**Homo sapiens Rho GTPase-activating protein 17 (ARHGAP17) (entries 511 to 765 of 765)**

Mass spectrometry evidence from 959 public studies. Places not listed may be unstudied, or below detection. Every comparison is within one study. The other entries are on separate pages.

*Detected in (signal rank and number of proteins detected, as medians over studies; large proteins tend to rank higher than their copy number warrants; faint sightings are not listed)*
- pancreas | rank 3000 of 6200 (3 studies, 1700 to 3500)
- differentiated neural progenitor cells | rank 2900 of 5900 (1 study)
- aortic valve | rank 2400 of 3800 (1 study)
- keratinocytes | rank 2500 of 4200 (3 studies, 1800 to 2700)
- induced neurons | rank 2900 of 5900 (5 studies, 680 to 3300)
- telencephalic organoids | rank 2900 of 5900 (1 study)
- fibroblasts (Homo sapiens with Human betaherpesvirus 5) | rank 3200 of 6900 (1 study)
- cardiac organoids | rank 2800 of 5200 (2 studies, 2100 to 3500)
- MelJuSo cells | rank 3100 of 6700 (1 study)
- gastric cancer cell lines | rank 3300 of 7500 (1 study)
- DKFZ-BT66 cells | rank 2900 of 5700 (1 study)
- SW480 cells | rank 3300 of 7400 (6 studies, 1800 to 4100)
- astrocytes (Homo sapiens with Human immunodeficiency virus 1 with Severe acute respiratory syndrome coronavirus 2) | rank 2900 of 5600 (1 study)
- vertebra bone marrow | rank 2900 of 5400 (1 study)
- KARPAS-45 cells | rank 2300 of 3400 (1 study)
- KMS-34 cells | rank 2700 of 4700 (1 study)
- MUTZ-3 cells | rank 2500 of 4200 (1 study)
- craniopharyngioma | rank 2900 of 5300 (1 study)
- HCC1937 cells | rank 2500 of 4100 (1 study)
- A549 cells (Homo sapiens with Human adenovirus C serotype 5) | rank 3000 of 5600 (1 study)
- HT-29 cells | rank 3600 of 8300 (4 studies, 2800 to 3800)
- MDA-MB-415 cells | rank 2500 of 4000 (1 study)
- OV231 cells | rank 3400 of 7200 (1 study)
- SUM159PT cells | rank 3100 of 6000 (4 studies, 1600 to 3400)
- CD34+ bone marrow cells | rank 2500 of 4100 (1 study)
- colorectal cancer organoids | rank 3100 of 6200 (3 studies, 2100 to 3400)
- activated CD4+ T cells | rank 2300 of 3400 (1 study)
- pelvis bone marrow | rank 3000 of 5500 (1 study)
- iPSC-derived neurons | rank 3300 of 6900 (5 studies, 1400 to 4300)
- iPSC-derived midbrain progenitor cells | rank 3300 of 6700 (1 study)
- BT-20 cells | rank 3100 of 6000 (2 studies, 2700 to 3500)
- AMO-1 cells | rank 2900 of 5300 (1 study)
- JHOC-5 cells | rank 3400 of 6900 (2 studies, 2800 to 3900)
- A549 cells (Homo sapiens with Influenza B virus) | rank 3000 of 5300 (1 study)
- liver | rank 3000 of 5300 (9 studies, middle half 2600 to 3100)
- HD-MB03 cells | rank 2700 of 4300 (2 studies, 2100 to 3400)
- urinary bladder | rank 2800 of 4600 (1 study)
- liver spheroids | rank 3200 of 5900 (1 study)
- THP-1 macrophages (Homo sapiens with Vaccinia virus) | rank 3500 of 7200 (1 study)
- bone marrow plasma cells | rank 3200 of 5900 (1 study)
- PNT1A cells | rank 3000 of 5300 (1 study)
- bronchoalveolar lavage fluid | rank 2800 of 4600 (1 study)
- enteroids | rank 3300 of 6300 (1 study)
- HPAF-II cells | rank 3000 of 4900 (1 study)
- A549-hACE2 cells | rank 3500 of 6700 (1 study)
- Huh7 xenograft tumor (Homo sapiens with Mus musculus) | rank 2800 of 4400 (1 study)
- SU.86.86 cells | rank 3800 of 7900 (1 study)
- AGS cells | rank 3100 of 5300 (3 studies, 2200 to 3200)
- MKL-1 cells (Homo sapiens with Merkel cell polyomavirus) | rank 2700 of 3900 (1 study)
- white matter | rank 3600 of 6900 (1 study)
- IMR-90 cells | rank 3700 of 7500 (1 study)
- OVCAR-3 cells | rank 4000 of 8700 (2 studies, 3000 to 5100)
- patient-derived tumoroids | rank 3500 of 6600 (1 study)
- A549-hACE2 cells (Homo sapiens with Severe acute respiratory syndrome coronavirus 2) | rank 3600 of 6700 (1 study)
- CaOV3 cells | rank 3100 of 5000 (1 study)
- OKF6/TERT1 cells | rank 2900 of 4100 (1 study)
- iPSC-derived midbrain dopaminergic neurons | rank 3700 of 6800 (2 studies, 3100 to 4200)
- A431 cells | rank 4000 of 8000 (2 studies, 3700 to 4200)
- OVSAHO cells | rank 3200 of 5000 (1 study)
- HLE-B3 cells | rank 3100 of 4600 (1 study)
- cortical organoids | rank 3200 of 4800 (1 study)
- T-ALL cells | rank 3900 of 7500 (1 study)
- U251 cells | rank 3700 of 6600 (2 studies, 2300 to 5100)
- valve interstitial cells | rank 4000 of 7600 (1 study)
- SK-N-BE(2)-C cells | rank 3200 of 4700 (1 study)
- LGG275 astrocytoma cells | rank 3400 of 5300 (1 study)
- substantia nigra | rank 3400 of 5200 (1 study)
- PEO1 cells | rank 3700 of 6300 (1 study)
- HBEC3-KT cells | rank 3200 of 4600 (1 study)
- prostate cancer organoids | rank 4000 of 7100 (1 study)
- MDA-MB-468 cells | rank 3900 of 6700 (3 studies, 2200 to 4000)
- choroid plexus organoids | rank 3800 of 6300 (1 study)
- Ramos cells | rank 4000 of 6600 (1 study)
- NCI-H292 cells | rank 3800 of 6000 (1 study)
- pluripotent stem cells | rank 3700 of 5600 (1 study)
- sperm | rank 4100 of 6800 (2 studies, 2400 to 5800)
- double-positive cells | rank 3800 of 5800 (1 study)
- RC-K8 cells | rank 4700 of 7800 (1 study)
- cultured breast cell line | rank 4900 of 6900 (1 study)

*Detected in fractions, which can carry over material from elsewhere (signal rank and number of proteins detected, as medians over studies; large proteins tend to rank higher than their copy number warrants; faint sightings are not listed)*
- PLB-985 cells, extracellular vesicles | rank 320 of 1400 (1 study)
- PLB-985 cells, extracellular vesicles (Homo sapiens with Aspergillus fumigatus) | rank 360 of 1500 (1 study)
- Jurkat cells, extracellular vesicles | rank 720 of 4600 (1 study)
- retinal pigment epithelium, mitochondria-enriched fraction | rank 800 of 4100 (1 study)
- fibroblasts, cytosol (Homo sapiens with Murine respirovirus) | rank 970 of 5900 (1 study)
- fibroblasts, cytosol | rank 1000 of 6100 (1 study)
- fibroblasts, organelles (Homo sapiens with Murine respirovirus) | rank 1100 of 6700 (1 study)
- fibroblasts, organelles | rank 1200 of 6700 (1 study)
- iPSC-derived cardiac fibroblast matrix, decellularized extracellular matrix | rank 1100 of 5700 (1 study)
- EBV B lymphoblastoid cells, cell surface | rank 800 of 2700 (1 study)
- amniotic fluid, extracellular vesicles | rank 1000 of 4100 (2 studies, 680 to 1400)
- engineered vascular tissue, ECM-enriched extract (guanidine) | rank 1700 of 7800 (1 study)
- fibroblasts, nucleus | rank 1600 of 6600 (1 study)
- engineered vascular tissue, soluble extract | rank 1800 of 8100 (1 study)
- fibroblasts, nucleus (Homo sapiens with Murine respirovirus) | rank 1700 of 6600 (1 study)
- foreskin fibroblasts, cytoplasm | rank 1600 of 5900 (1 study)

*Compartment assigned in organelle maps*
- nucleus (UniProt gives membrane and cytoplasm) | U2OS cells, CFBE41o- cells
- cytosol | HFFF2 cells, HEK293 cells, SGBS adipocytes
- cytoplasm | MRC-5 cells, liver

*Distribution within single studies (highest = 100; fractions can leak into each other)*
- pleura cancer cell lines 100, bone cancer cell lines 98, haematopoietic and lymphoid cancer cell lines 96, kidney cancer cell lines 76, down to esophagus cancer cell lines 37
- HCC1187 cells 100, BT-549 cells 90, HCC70 cells 79, SK-BR-3 cells 73, down to HCC1954 cells 55
- liver sinusoidal endothelial cells 100, Kupffer cells 92, hepatic stellate cells 42
- foreskin fibroblasts 100, embryoid bodies 50, induced pluripotent stem cells 41
- induced pluripotent stem cells 100, RKO cells 66, HT-29 cells 44
- EBV B lymphoblastoid cells cell surface 100, KOPN-8 cells cell surface 12, BV-173 cells cell surface 11, TOM-1 cells cell surface 10, down to BEL-1 cells cell surface 4
- OCI-AML5 cells 100, SD-1 cells 92, OCI-AML3 cells 82, EOL-1 cells 74, down to HEL92.1.7 cells 19
- HPB-ALL cells 100, RCH-ACV cells 53, NALM-6 cells 53, 380 cells 53, down to Kasumi-10 cells 18
- HUVEC 100, iPSC-derived endothelial cells 52, induced pluripotent stem cells 23
- stromal vascular fraction 100, white adipose tissue 65, adipocytes 39
- RPE1 cells 100, HEK293T cells 75, U2OS cells 51, HCT116 cells 48
- HLF cells 100, HepG2 cells 68, HLE cells 66, SNU-387 cells 62, down to SNU-182 cells 13
- NCI-H2030 cells 100, SK-MEL-2 cells 92, LPS141 cells 77, NCI-H1975 cells 76, down to K562 cells 41
- U266 cells extracellular vesicles 100, H929 cells extracellular vesicles 11, MM.1S cells extracellular vesicles 11
- PANC-1 cells 100, AsPC-1 cells 71, Panc 10.05 cells 48, MIA PaCa-2 cells 40, down to HPAC cells 14
- HLF cells 100, HepG2 cells 68, HLE cells 67, SNU-387 cells 61, down to SNU-182 cells 13
- SK-OV-3 cells 100, ES-2 cells 89, A2780 cells 83, KURAMOCHI cells 74, down to NIH:OVCAR-3 cells 30
- fractions of neural stem cells: cytosol 100, whole 78, nucleus 31
- BT-549 cells 100, MDA-MB-231 cells 51, MCF10A cells 2
- fractions of HEK293T cells: whole 100, microsomes 59, SEC61b-positive ER membrane vesicles 54
- fractions of MDA-MB-231 cells: small extracellular vesicles 100, motile vesicles 76, blebbisomes 67, large extracellular vesicles 45

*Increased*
- human BT-549 breast cancer cells vs human MCF-10A breast epithelial cells; BT-549 triple-negative breast cancer cells vs non-tumorigenic MCF-10A cells: 34-fold (n=9)
- human Calu-3 cells; SARS-CoV-2 infection (24 h) vs mock: 1.5-fold (n=3)
- human iPSC-derived NGN2-induced glial-free excitatory neurons (igNeurons) differentiated from iPSCs; 9 days of differentiation vs undifferentiated iPSCs: 2.2-fold (n=3)
- human iPSC-derived NGN2-induced glial-free excitatory neurons (igNeurons) differentiated from iPSCs; day 40 neurons vs undifferentiated iPSCs: 6.6-fold (n=3)
- small extracellular vesicles from the supernatant of human iPSC-derived astrocytes; TNFα and IL-1β stimulation (14 days) vs unstimulated: 2-fold (n=5)
- human iPSC-derived endothelial cells vs human induced pluripotent stem cells; iPSC-derived endothelial cells (day 21) vs undifferentiated iPSCs: 2.3-fold (n=3)
- human Ff-I01 iPSCs differentiated into hepatocyte-like cells in 2D culture; day 21 of differentiation vs day 0 iPSCs: 1.5-fold (n=3)
- human jejunal enteroids derived from adult stem cells; apical-out suspension culture vs Matrigel culture, both in differentiation medium for 6 days: 4.5-fold (n=4)
- human K562 cells; 10-fold excess cysteine vs complete medium (24 h): 1.7-fold (n=4)
- liver tissue from patients with hepatocellular carcinoma; hepatocellular carcinoma tumor vs adjacent non-tumor tissue: 1.6-fold (n=124)
- formalin-fixed paraffin-embedded liver tissue from patients with hepatocellular carcinoma; lymphocyte-rich hepatocellular carcinoma vs adjacent normal tissue: 4.2-fold (n=13)
- human MDA-MB-231 breast cancer cells vs human MCF-10A breast epithelial cells; MDA-MB-231 triple-negative breast cancer cells vs non-tumorigenic MCF-10A cells: 17-fold (n=9)
- human PANC-1 pancreatic cancer cells; RMC-7977 (168 h) vs DMSO: 1.6-fold (n=3)
- human RC-K8 lymphoma cell clones; ZNF217 knockout vs wild type: 1.6-fold (n=4)
- human pluripotent stem cells differentiating into cerebral organoids; 8 days vs 0 min of differentiation: 1.4-fold (n=4)
- human SUM159 breast cancer cells; MZ1-resistant vs parental: 2.4-fold (n=4)
- extracellular vesicles from human U266 multiple myeloma cells vs extracellular vesicles from human MM.1s multiple myeloma cells; U266 EVs vs MM.1s EVs: 6.8-fold (n=3)
- culture supernatant of human U937 cells; TNF plus Smac mimetic plus IDN-6556 (7 h) vs untreated: 1.9-fold (n=4)

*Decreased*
- extracellular vesicles isolated from human amniotic fluid; term vs second trimester gestation: 1.6-fold (n=6)
- primary B cells isolated from human peripheral blood and cultured; EBV infection (4 days) vs uninfected: 1.8-fold (n=3)
- primary B cells isolated from human peripheral blood and cultured; EBV infection (7 days) vs uninfected: 2-fold (n=3)
- primary B cells isolated from human peripheral blood and cultured; EBV infection (14 days) vs uninfected: 2.3-fold (n=3)
- primary B cells isolated from human peripheral blood and cultured; EBV infection (28 days) vs uninfected: 2.4-fold (n=3)
- sorted CD14++CD16- classical blood monocytes of adults; ARDS vs healthy control: 2.2-fold (n=4)
- human bone marrow-derived mesenchymal stromal cells expanded in culture; adipogenic differentiation (14 days) vs undifferentiated: 2.8-fold (n=5)
- primary chronic lymphocytic leukemia B cells from peripheral blood of patients, cultured ex vivo; 48 h after BCR stimulation vs before stimulation: 1.5-fold (n=6)
- primary chronic lymphocytic leukemia B cells from peripheral blood of patients, cultured ex vivo; 96 h after BCR stimulation vs before stimulation: 2.2-fold (n=6)
- 10-week cortical organoids differentiated from human induced pluripotent stem cells vs human induced pluripotent stem cells (UCLiOO017-A-1 line); cortical organoids (IDMA medium) vs undifferentiated iPSCs: 34-fold (n=3)
- human HEK293T cells; cPDS vs untreated: 1.6-fold (n=5)
- human HEK293T cells; cysteine-free medium vs complete medium (24 h): 1.6-fold (n=4)
- human HEK293T cells; MG132 vs DMSO in complete medium: 1.6-fold (n=4)
- human HEK293T cells; MG132 vs DMSO in cysteine-free medium: 1.5-fold (n=4)
- human iPSC-derived cells carrying doxycycline-inducible NGN2, cultured feeder-free; day 14 of neuronal induction vs undifferentiated iPSCs: 1.7-fold (n=3)
- human induced pluripotent stem cells 201B7 vs human dermal fibroblasts HDF1388 in culture; iPSC 201B7 vs parental dermal fibroblasts: 2.2-fold (n=3)
- decellularized extracellular matrix deposited by iPSC-derived cardiac fibroblasts; pro-fibrotic conditions (no bFGF, higher seeding density) vs control (bFGF): 2-fold (n=3)
- human KOLF2.1J iPSCs differentiated into neurons in culture; day 10 of neuronal differentiation vs undifferentiated iPSCs: 1.5-fold (n=5)
- human KOLF2.1J iPSCs differentiated into neurons in culture; day 14 of neuronal differentiation vs undifferentiated iPSCs: 2.1-fold (n=5)
- human KOLF2.1J iPSCs differentiated into neurons in culture; day 21 of neuronal differentiation vs undifferentiated iPSCs: 4-fold (n=5)
- human KOLF2.1J iPSCs differentiated into neurons in culture; day 28 of neuronal differentiation vs undifferentiated iPSCs: 5-fold (n=5)
- human Ff-I01 iPSCs differentiated into hepatocyte-like cells in 2D culture; day 7 of differentiation vs day 0 iPSCs: 1.7-fold (n=3)
- human Ff-I01 iPSCs differentiated into hepatocyte-like cells in 2D culture; day 9 of differentiation vs day 0 iPSCs: 1.4-fold (n=3)
- human Ff-I01 iPSCs differentiated into hepatocyte-like cells in 2D culture; day 11 of differentiation vs day 0 iPSCs: 1.4-fold (n=3)
- human K029A melanoma cells; chronic BRAF-inhibitor resistant vs parental, both DMSO-treated: 1.5-fold (n=3)
- lysosomes isolated by Lyso-IP from human K562 CRISPRi cells (total lysosomal extract); ATP6V1E1 knockdown vs non-targeting control: 1.4-fold (n=3)
- human K562 chronic myeloid leukemia cells and their imatinib-resistant derivative ImR; imatinib-resistant ImR vs parental K562, both drug-free: 1.6-fold (n=4)
- human PANC-1 pancreatic carcinoma cells; vvDD-IL2 vaccinia virus infection vs mock: 1.3-fold (n=4)
- pancreatic cells differentiated in vitro from human embryonic stem cell line HUES8; day 59 duct-like organoids vs day 13 pancreatic progenitors: 1.5-fold (n=3)
- patient-derived SU-DIPGXIII diffuse midline glioma cells; FB23-2 (8 µM, 24 h) vs DMSO: 1.8-fold (n=3)
- PMA-differentiated human THP-1 macrophages vs human THP-1 cells; PMA-differentiated M0 macrophages vs undifferentiated THP-1 monocytes: 2.3-fold (n=3)
- uterine fibroid tissue from women undergoing surgery vs uterine myometrium tissue from women undergoing surgery for uterine fibroids; fibroid vs myometrium: 1.4-fold (n=39)

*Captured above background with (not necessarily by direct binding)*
- anti-FLAG pull-downs from human HCT116 cells; FLAG-KBP1 pull-down vs empty vector: 6-fold (n=7)
- GFP-Trap pull-downs from human HEK293 cells overexpressing EGFP-tagged constructs; EGFP-MAST1 truncation mast27 pull-down vs EGFP alone: 32-fold (n=3)
- GFP-Trap pull-downs from human HEK293 cells overexpressing EGFP-tagged constructs; EGFP-MAST1 truncation mast116 pull-down vs EGFP alone: 20-fold (n=3)
- GFP-Trap pull-downs from human HEK293 cells overexpressing EGFP-tagged constructs; EGFP-MAST1 truncation mast168 pull-down vs EGFP alone: 30-fold (n=3)
- streptavidin pull-downs from human HEK293T (Flp-In T-REx 293) cells with tetracycline-induced expression of the biotin ligase BirA*, grown with biotin; PSMC2-BirA* pull-down vs BirA* alone: 3.9-fold (n=4)
- anti-Flag pull-downs from human HEK293T cells; Flag-p62 pull-down vs empty vector pull-down: quantified only in Flag-p62 (n=3)
- streptavidin pull-downs of biotinylated proteins from SGTA-knockout human HepG2 cells expressing BioID2 fusions; wild-type SGTA-BioID2 vs Myc-BioID2: 2.1-fold (n=3)
- anti-FLAG pull-downs from human HKE3 cells; FLAG-KBP1 pull-down vs empty vector: 20-fold (n=7)
- streptavidin pull-downs of biotinylated proteins from human MRC-5/hTERT lung fibroblasts expressing TurboID fusions; IFNAR2-TurboID vs Lyn11-GFP-TurboID, both with IFN-α2 for 20 min: 3.6-fold (n=3)

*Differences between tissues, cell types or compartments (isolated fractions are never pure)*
- Homo sapiens; primary adipocytes vs stromal vascular fraction: 2.2-fold lower (n=7)
- Homo sapiens; CD8+ T cells vs B cells: 7.5-fold lower (n=4)
- Homo sapiens; cultured fibroblasts vs cultured keratinocytes: 4.3-fold higher (n=5)
- Homo sapiens; fibroblasts vs iPSCs: 2.4-fold higher (n=3)
- Homo sapiens foreskin fibroblasts; nuclear vs cytoplasmic fraction, mock-infected: 8.7-fold lower (n=3)
- human HEK293T cells expressing cleavable epitope-tagged REEP5; microsomes vs cell lysate: 1.4-fold lower (n=3)
- human HEK293T cells expressing cleavable epitope-tagged SEC61b; microsomes vs cell lysate: 1.7-fold lower (n=3)
- Homo sapiens; HT-29 cells vs iPSCs: 2.2-fold lower (n=3)
- Homo sapiens; HUVECs vs iPSCs: 4.1-fold higher (n=3)
- Homo sapiens; KURAMOCHI vs OVSAHO cells: 2-fold higher (n=6)
- Homo sapiens; KURAMOCHI vs NIHOVCAR3 cells: 2.4-fold higher (n=6)
- Homo sapiens; KURAMOCHI vs CAOV3 cells: 1.7-fold higher (n=6)
- human neural stem cells; nucleus vs whole cell input: 2.5-fold lower (n=4)
- human neural stem cells; nucleus vs cytosol: 3.3-fold lower (n=4)
- Homo sapiens; hSYN1::dTomato+ neurons vs SOX2::EGFP+ progenitors at day 40: 1.9-fold lower (n=3)
- Homo sapiens; hSYN1::dTomato+ neurons vs SOX2::EGFP+ progenitors at day 120: 1.6-fold lower (n=3)
- Homo sapiens; RKO cells vs iPSCs: 1.5-fold lower (n=3)
- Homo sapiens cell surface; RS4;11 B-ALL cells vs EBV B lymphoblastoid cells: 11-fold lower (n=3)
- human SW620 colorectal cancer cells; small extracellular vesicles vs cell lysate: quantified only in SW620 sEV (n=3)
- human SW620 colorectal cancer cells; small membrane-bound remnants vs cell lysate: quantified only in SW620 sMB-R (n=3)

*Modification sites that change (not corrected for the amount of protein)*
- S161 and/or S171 phosphorylation (Q68EM7): differentiated human SGBS adipocytes at day 12; 2 µM rosiglitazone vs solvent control: 1.9-fold higher (n=4)
- S161 and/or S171 phosphorylation (Q68EM7): differentiated human SGBS adipocytes at day 12 vs human SGBS preadipocytes; differentiated adipocytes (solvent) vs preadipocytes: quantified only in solvent (n=4)
- S484 phosphorylation (Q68EM7): human BL-2 Burkitt lymphoma cells; 30 min anti-IgM stimulation vs unstimulated, both with DMSO solvent: 1.9-fold higher (n=2)
- S484 phosphorylation (Q68EM7): human cardiac myocytes (HCM) in culture; 10% serum (10 min) vs untreated: 1.9-fold higher (n=4)
- S484 phosphorylation (Q68EM7): human DLD-1 cells; 10% serum (10 min) vs untreated: 1.6-fold higher (n=4)
- S484 phosphorylation (Q68EM7): human HCT116 cells; Salmonella infection (30 min) vs uninfected: 2.6-fold higher (n=3)
- S484 phosphorylation (Q68EM7): human HCT116 cells; Salmonella infection (2 h) vs uninfected: 1.9-fold higher (n=3)
- S484 phosphorylation (Q68EM7): human HCT116 cells; Salmonella infection for 2 h vs 30 min: 1.8-fold lower (n=3)
- S484 phosphorylation (Q68EM7): human HepG2 cells; 10% serum (10 min) vs untreated: 2.1-fold higher (n=4)
- S484 phosphorylation (Q68EM7): human ML-1 cells; 10% serum (10 min) vs untreated: 1.6-fold higher (n=4)
- S484 phosphorylation (Q68EM7): human pluripotent stem cells differentiating into cerebral organoids; 8 days vs 0 min of differentiation: 1.8-fold higher (n=4)
- S497 phosphorylation (Q68EM7): human BL-2 Burkitt lymphoma cells; 30 min anti-IgM stimulation vs unstimulated, both with DMSO solvent: 1.3-fold lower (n=2)
- S497 phosphorylation (Q68EM7): human retinal pigment epithelial cells; USP7 inhibitor (2 h) vs untreated: 1.8-fold lower (n=3)
- S497 phosphorylation (Q68EM7): human retinal pigment epithelial cells; okadaic acid vs untreated: 5.4-fold higher (n=3)
- S575 phosphorylation (Q68EM7): human Jurkat T cells; activation for 6 h vs unstimulated: 1.5-fold lower (n=3)
- S575 phosphorylation (Q68EM7): differentiated human SGBS adipocytes at day 12; 2 µM rosiglitazone vs solvent control: 2-fold higher (n=4)
- S575 phosphorylation (Q68EM7): differentiated human SGBS adipocytes at day 12 vs human SGBS preadipocytes; differentiated adipocytes (solvent) vs preadipocytes: 2.3-fold lower (n=4)
- S625 phosphorylation (Q68EM7): human HaCaT cells; 10% serum (10 min) vs untreated: 1.9-fold lower (n=4)
- S625 phosphorylation (Q68EM7): human ML-1 cells; 10% serum (10 min) vs untreated: 1.8-fold lower (n=4)
- S625 phosphorylation (Q68EM7): differentiated human SGBS adipocytes at day 12 vs human SGBS preadipocytes; differentiated adipocytes (solvent) vs preadipocytes: 2.1-fold higher (n=4)
- S625 phosphorylation (Q68EM7): human SH-SY5Y neuroblastoma cells, serum-starved for 4 h; insulin (10 nM, 15 min) vs unstimulated: 1.6-fold lower (n=5)
- S667 phosphorylation (Q68EM7): human cardiac myocytes (HCM) in culture; 10% serum (10 min) vs untreated: 2.8-fold lower (n=4)
- S667 phosphorylation (Q68EM7): human HaCaT cells; 10% serum (10 min) vs untreated: 4.8-fold lower (n=4)
- S667 phosphorylation (Q68EM7): human ML-1 cells; 10% serum (10 min) vs untreated: 3.2-fold lower (n=4)
- S674 phosphorylation (Q68EM7): human 59M ovarian cancer cells; CT45 siRNA vs control siRNA, carboplatin: 3-fold higher (n=4)
- S676 phosphorylation (Q68EM7): human 5637 bladder cancer cells; hypoxia and glucose deprivation vs normoxia and glucose-replete: 1.8-fold higher (n=3)
- S676 phosphorylation (Q68EM7): human BL-2 Burkitt lymphoma cells; 30 min anti-IgM stimulation vs unstimulated, both with DMSO solvent: 1.4-fold lower (n=2)
- S676 phosphorylation (Q68EM7): human MIA PaCa-2 pancreatic cancer cells; MRTX1257 (24 h) vs DMSO: 1.5-fold higher (n=4)
- S676 phosphorylation (Q68EM7): differentiated human SGBS adipocytes at day 12; 2 µM rosiglitazone vs solvent control: 2.2-fold higher (n=4)
- S676 phosphorylation (Q68EM7): differentiated human SGBS adipocytes at day 12 vs human SGBS preadipocytes; differentiated adipocytes (solvent) vs preadipocytes: 1.6-fold lower (n=4)
- S702 phosphorylation (Q68EM7): human DLD-1 cells; 10% serum (10 min) vs untreated: 200-fold higher (n=4)
- S702 phosphorylation (Q68EM7): human HaCaT cells; 10% serum (10 min) vs untreated: 190-fold higher (n=4)
- S702 phosphorylation (Q68EM7): human HepG2 cells; 10% serum (10 min) vs untreated: 1.8-fold higher (n=4)
- S702 phosphorylation (Q68EM7): human ML-1 cells; 10% serum (10 min) vs untreated: 1.8-fold higher (n=4)
- S704 phosphorylation (Q68EM7): human ML-1 cells; 10% serum (10 min) vs untreated: 45-fold lower (n=4)
- S706 phosphorylation (Q68EM7): human HepG2 cells; 10% serum (10 min) vs untreated: 15-fold lower (n=4)
- S808 phosphorylation (Q68EM7): human DLD-1 cells; 10% serum (10 min) vs untreated: 3.5-fold higher (n=4)
- S808 phosphorylation (Q68EM7): human HaCaT cells; 10% serum (10 min) vs untreated: 3-fold higher (n=4)
- S808 phosphorylation (Q68EM7): human HepG2 cells; 10% serum (10 min) vs untreated: 3.5-fold higher (n=4)
- S808 phosphorylation (Q68EM7): human ML-1 cells; 10% serum (10 min) vs untreated: 3.2-fold higher (n=4)
- S859 phosphorylation (Q68EM7): human cardiac myocytes (HCM) in culture; 10% serum (10 min) vs untreated: 4.8-fold lower (n=4)
- S88 phosphorylation (Q68EM7): human ML-1 cells; 10% serum (10 min) vs untreated: 3.4-fold lower (n=4)
- T164 phosphorylation (Q68EM7): human RC-K8 lymphoma cell clones; ZNF217 knockout vs wild type: 1.9-fold higher (n=4)
- T513 phosphorylation (Q68EM7): human BL-2 Burkitt lymphoma cells; 30 min anti-IgM stimulation vs unstimulated, both with DMSO solvent: 2.3-fold higher (n=2)
- T628 phosphorylation (Q68EM7): human DLD-1 cells; 10% serum (10 min) vs untreated: 2.3-fold lower (n=4)
- T628 phosphorylation (Q68EM7): human ML-1 cells; 10% serum (10 min) vs untreated: 2.1-fold lower (n=4)
- T679 phosphorylation (Q68EM7): differentiated human SGBS adipocytes at day 12; 2 µM rosiglitazone vs solvent control: 2.2-fold higher (n=4)
- T679 phosphorylation (Q68EM7): differentiated human SGBS adipocytes at day 12 vs human SGBS preadipocytes; differentiated adipocytes (solvent) vs preadipocytes: 1.6-fold lower (n=4)
- T682 phosphorylation (Q68EM7): human DLD-1 cells; 10% serum (10 min) vs untreated: 45-fold higher (n=4)
- T682 phosphorylation (Q68EM7): differentiated human SGBS adipocytes at day 12; 2 µM rosiglitazone vs solvent control: 2-fold higher (n=4)
- T753 phosphorylation (Q68EM7): human OVCAR5 ovarian cancer cells; cisplatin for 24 h vs untreated, V5-CT45 cells: 2.6-fold higher (n=4)
- T757 phosphorylation (Q68EM7): human 59M ovarian cancer cells; CT45 siRNA vs control siRNA, untreated: 1.6-fold higher (n=4)
- T757 phosphorylation (Q68EM7): human 59M ovarian cancer cells; CT45 siRNA vs control siRNA, carboplatin: 2.8-fold higher (n=4)
- T763 phosphorylation (Q68EM7): human 59M ovarian cancer cells; CT45 siRNA vs control siRNA, carboplatin: 3.1-fold higher (n=4)
- T786 phosphorylation (Q68EM7): human HaCaT cells; 10% serum (10 min) vs untreated: 9.2-fold higher (n=4)
- Y701 phosphorylation (Q68EM7): human DLD-1 cells; 10% serum (10 min) vs untreated: 5.9-fold higher (n=4)
- Y701 phosphorylation (Q68EM7): human HepG2 cells; 10% serum (10 min) vs untreated: 2.3-fold higher (n=4)